Title: BT_0955 (HlyD_D23 domain-containing protein) in Bacteroides thetaiotaomicron

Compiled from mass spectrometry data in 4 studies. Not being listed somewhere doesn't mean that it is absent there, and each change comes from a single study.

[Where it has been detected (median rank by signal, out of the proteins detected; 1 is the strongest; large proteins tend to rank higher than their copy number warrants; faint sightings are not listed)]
- cultured cells: rank 900 of 2000 (2 studies, 310 to 1500)

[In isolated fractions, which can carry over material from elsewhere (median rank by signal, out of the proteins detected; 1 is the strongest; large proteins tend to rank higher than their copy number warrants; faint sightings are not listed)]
- cultured cells, membranes: rank 560 of 3200 (1 study)

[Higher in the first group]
- co-culture with Agathobacter rectalis vs mono-culture [Bacteroides thetaiotaomicron grown anaerobically in mGAM medium]: 1.5× (n=4)
- BT1221 (G6PDH) deletion vs wild type [whole cells of Bacteroides thetaiotaomicron VPI-5482]: 16× (n=6)
- rokA (glucokinase) deletion vs wild type [whole cells of Bacteroides thetaiotaomicron VPI-5482]: 13× (n=5)
- rokA deletion in ppGpp0 background vs ppGpp0 alone [whole cells of Bacteroides thetaiotaomicron VPI-5482]: 6.5× (n=6)

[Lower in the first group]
- egg-white protein vs glucose as sole carbon source [Bacteroides thetaiotaomicron VPI-5482 cultures in minimal medium]: 2.4× (n=3)
- mucin vs glucose as sole carbon source [Bacteroides thetaiotaomicron VPI-5482 cultures in minimal medium]: 2.5× (n=3)
- soy protein vs glucose as sole carbon source [Bacteroides thetaiotaomicron VPI-5482 cultures in minimal medium]: 2.1× (n=3)
- ppGpp0 in rokA deletion vs rokA deletion alone [whole cells of Bacteroides thetaiotaomicron VPI-5482]: 2.1× (n=5)